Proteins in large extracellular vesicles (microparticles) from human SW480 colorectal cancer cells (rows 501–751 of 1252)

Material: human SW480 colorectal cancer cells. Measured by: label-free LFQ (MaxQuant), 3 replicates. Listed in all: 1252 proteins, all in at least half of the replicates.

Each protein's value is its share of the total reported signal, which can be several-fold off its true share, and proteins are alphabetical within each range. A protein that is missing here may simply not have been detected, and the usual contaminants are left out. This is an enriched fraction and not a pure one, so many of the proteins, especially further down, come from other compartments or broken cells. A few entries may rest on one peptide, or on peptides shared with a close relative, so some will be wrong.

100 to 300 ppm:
ABHD14B: usual location: cytoplasm and nucleus; ABI2; ACTR1A: usual location: cytoplasm and cytoskeleton; ANLN: usual location: nucleus and cytoplasm; ANO6: usual location: cell membrane; ANXA1: usual location: nucleus and cytoplasm; ANXA7; BLVRA: usual location: cytoplasm and cytosol.
CHMP2A: usual location: late endosome membrane and nucleus; CLIC5: usual location: cytoplasm and cytoskeleton; COPA: usual location: cytoplasm and Golgi; CPNE3: usual location: nucleus and cytoplasm; CRKL; CXADR: usual location: cell membrane and basolateral cell membrane; DNAJC5: usual location: cytoplasm and cytosol; DOCK9: usual location: endomembrane system.
DPP3; EIF6: usual location: cytoplasm and nucleus; ENO2: usual location: cytoplasm and cell membrane; ENTPD8: usual location: cell membrane; EPB41: usual location: cytoplasm and cytoskeleton; EPHB2: usual location: cell membrane and cell projection; EPS8: usual location: cytoplasm and cell cortex; EXOC2: usual location: midbody and midbody ring.
EXOC4: usual location: midbody and midbody ring; EXOC7: usual location: cytoplasm and cytosol; F11R: usual location: cell junction and tight junction; FGD5: usual location: cytoplasm and cytoskeleton; FLOT1: usual location: cell membrane and endosome; FMNL2: usual location: cytoplasm; GFPT1; GLRX3: usual location: cytoplasm and cytosol.
GNAI1: usual location: nucleus and cytoplasm; GOLGA7: usual location: Golgi; GPC4: usual location: cell membrane and secreted; GRHPR; GSS; IST1: usual location: cytoplasmic vesicle and cytoplasm; KIF23: usual location: nucleus and cytoplasm; KIF5B: usual location: cytoplasm and cytoskeleton.
KPNA2: usual location: cytoplasm and nucleus; LGALS3BP: usual location: secreted and extracellular space; LIMA1: usual location: cytoplasm and cell junction; LRRC57: usual location: membrane; LYN: usual location: cell membrane and nucleus; MAPRE1: usual location: cytoplasm and cytoskeleton; MARK2; MFGE8: usual location: membrane and secreted.
MPZL1: usual location: membrane; MTAP; MYADM: usual location: membrane; MYL1; NAPA; NCSTN: usual location: membrane and cytoplasmic vesicle membrane; NHERF2: usual location: endomembrane system and nucleus; OTUB1.
PAFAH1B1: usual location: cytoplasm and cytoskeleton; PCBP1: usual location: nucleus and cytoplasm; PDLIM5: usual location: postsynaptic density and presynapse; PDLIM7: usual location: cytoplasm and cytoskeleton; PLCD3: usual location: membrane and cytoplasm; PLSCR3: usual location: mitochondrion and nucleus; POTEE; PPP3CA: usual location: cytoplasm and cell membrane.
PRPS2; PSMA2: usual location: cytoplasm and nucleus; PSMA4; PSMA5: usual location: cytoplasm and nucleus; PSMD11: usual location: nucleus and cytoplasm; PSME2; PTGES3: usual location: cytoplasm; PTPRF: usual location: membrane.
RAB2A: usual location: endoplasmic reticulum and melanosome; RAB5B: usual location: cell membrane and early endosome membrane; RAB6D; RAB8A: usual location: cell membrane and Golgi; RAP1A: usual location: cell membrane and cytoplasm; RAP2C: usual location: cytoplasm and recycling endosome membrane; RHOF: usual location: cell membrane and cytoplasm; RNH1: usual location: cytoplasm and nucleus.
RPL13A: usual location: cytoplasm; RPL14; RPL18A: usual location: cytoplasm; RPL27: usual location: cytoplasm and cytosol; RPL5: usual location: cytoplasm and nucleus; RPL8: usual location: cytoplasm; RPL9: usual location: cytoplasm; RPS12: usual location: cytoplasm and nucleus.
RPS15A: usual location: cytoplasm and nucleus; RPS19: usual location: cytoplasm and nucleus; RPS20: usual location: cytoplasm; RPS25: usual location: cytoplasm; SARS; SCARB1; SEPTIN11; SH3BGRL3: usual location: cytoplasm and cytosol.
SLC12A7: usual location: cell membrane; SLC29A1: usual location: basolateral cell membrane and apical cell membrane; SLC38A1; SLC38A5: usual location: cell membrane; SLC44A2: usual location: cell membrane and mitochondrion; SLC5A6: usual location: cell membrane and apical cell membrane; SLC7A1: usual location: cell membrane; STXBP2.
SYK: usual location: cell membrane and cytoplasm; SYPL1; TNS3: usual location: cell junction and focal adhesion; TSG101: usual location: cytoplasm and early endosome membrane; UGP2; VAMP2; YARS1: usual location: cytoplasm and nucleus.

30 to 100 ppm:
ACP1: usual location: cytoplasm; ACSS2: usual location: cytoplasm and cytosol; ACTN4; ADGRG1: usual location: cell membrane and secreted; AFAP1L2: usual location: cytoplasm; AIMP2: usual location: cytoplasm and cytosol; AKR7A2; APEH; ARHGAP12; ARL3: usual location: Golgi and cytoplasm; ATP6V1A: usual location: cytoplasm and cytosol; ATP6V1B2: usual location: apical cell membrane and melanosome; BRK1: usual location: cytoplasm and cytoskeleton; BZW1; CANX: usual location: endoplasmic reticulum and mitochondrion; CD47: usual location: cell membrane; CD55; CDC42BPB: usual location: cytoplasm and cell membrane; CEMIP2: usual location: cell membrane; CFL2: usual location: nucleus and cytoplasm; CHMP1B: usual location: cytoplasm and cytosol; CHMP4B: usual location: cytoplasm and cytosol; CKB: usual location: cytoplasm and cytosol; CLDN1: usual location: cell junction and tight junction; CLDND1; CSNK1G3: usual location: cytoplasm; CSNK2A1.
CTDSP1; CYCS; DAG1: usual location: secreted and extracellular space; DBI; DDT: usual location: cytoplasm; DNAJB1: usual location: cytoplasm and nucleus; DOCK7: usual location: cell projection and axon; DOP1B: usual location: early endosome membrane and Golgi; DPYSL3: usual location: cytoplasm and cell projection; DYNLL1: usual location: cytoplasm and cytoskeleton; EIF2S1: usual location: cytoplasm and stress granule; EIF4H: usual location: cytoplasm and perinuclear region; EPRS1: usual location: cytoplasm and cytosol; ESYT1: usual location: endoplasmic reticulum and cell membrane; ETF1: usual location: cytoplasm; EXOC8: usual location: cytoplasm and perinuclear region; FAM234A: usual location: membrane; FERMT1: usual location: cytoplasm and cytoskeleton; FIBP: usual location: nucleus and endomembrane system; GANAB: usual location: endoplasmic reticulum and Golgi; GDI1: usual location: cytoplasm and Golgi; GMFB; GNAO1: usual location: cell membrane and membrane; GPRC5C; H2BC21: usual location: nucleus and chromosome; HNRNPA2B1: usual location: nucleus and nucleoplasm; HSD17B12: usual location: endoplasmic reticulum.
ITPA: usual location: cytoplasm; LLGL1: usual location: early endosome membrane and Golgi; LRRC1: usual location: cytoplasm and membrane; LRRC8A: usual location: cell membrane and lysosome; MAP2K1: usual location: cytoplasm and cytoskeleton; MARS1: usual location: cytoplasm and cytosol; MCTS1: usual location: cytoplasm; MST1R: usual location: membrane; MTOR: usual location: lysosome and endoplasmic reticulum; MTPN: usual location: cytoplasm and nucleus; MYO18A: usual location: Golgi and cytoplasm; NACA; NANS; NAXE: usual location: mitochondrion and secreted; NDRG3; NF1: usual location: nucleus and nucleolus; NIBAN1: usual location: cytoplasm and membrane; NME1: usual location: cytoplasm and nucleus; NPM1: usual location: nucleus and nucleolus; NRP1; NUDC: usual location: cytoplasm and cytoskeleton; OCLN: usual location: cell membrane and cell junction; PARVA; PDXK: usual location: cytoplasm and cytosol; PFKL: usual location: cytoplasm; PLAUR: usual location: cell membrane and cell projection; PLXND1: usual location: cell membrane and cell projection.
PPP1CB: usual location: cytoplasm and nucleus; PSMA3: usual location: cytoplasm and nucleus; PSMB1: usual location: cytoplasm and nucleus; PSMB2: usual location: cytoplasm and nucleus; PSMB3: usual location: cytoplasm and nucleus; PSMC2: usual location: cytoplasm; PSMC6: usual location: cytoplasm and nucleus; PSMD13; PSMD3; PSMD6; PSMD7; PSPH; RAB21: usual location: endoplasmic reticulum and Golgi; RAB5A: usual location: cell membrane and early endosome membrane; RAP2A: usual location: midbody and cell projection; RARS1: usual location: cytoplasm and cytosol; RHBDF2: usual location: endoplasmic reticulum and cell membrane; RHEB: usual location: endomembrane system and lysosome; RIPOR1: usual location: cytoplasm and Golgi; ROCK2: usual location: cytoplasm and cell membrane; RPL11: usual location: nucleus and nucleolus; RPL13: usual location: cytoplasm; RPL15: usual location: cytoplasm; RPL21: usual location: cytoplasm and cytosol; RPL23: usual location: cytoplasm; RPLP2; RPS10-NUDT3.
RPS14: usual location: cytoplasm and nucleus; RPS17: usual location: cytoplasm and nucleus; RPS24; RPS26: usual location: cytoplasm and cytosol; RPS5; S100A16: usual location: nucleus and nucleolus; SBF1: usual location: cytoplasm and perinuclear region; SLC30A1: usual location: cell membrane and basolateral cell membrane; SLK: usual location: cytoplasm; SNTB1: usual location: cell membrane and sarcolemma; SRI; STK10: usual location: cell membrane; STMN1: usual location: cytoplasm and cytoskeleton; STRAP: usual location: cytoplasm and nucleus; TBCA; TKFC; TNFRSF10B: usual location: membrane; TNKS1BP1: usual location: nucleus and cytoplasm; TPD52L2; TRIM23: usual location: cytoplasm and endomembrane system; TRIM29: usual location: cytoplasm and lysosome; TSN; TUBA1C; TUBA4A: usual location: cytoplasm and cytoskeleton; TUBB6: usual location: cytoplasm and cytoskeleton; TXNIP: usual location: cytoplasm and nucleus; UBE2M.
UCHL3: usual location: cytoplasm; USP14: usual location: cytoplasm and cell membrane; VPS28: usual location: cell membrane and late endosome membrane; VPS29; ZC3HAV1: usual location: cytoplasm and nucleus.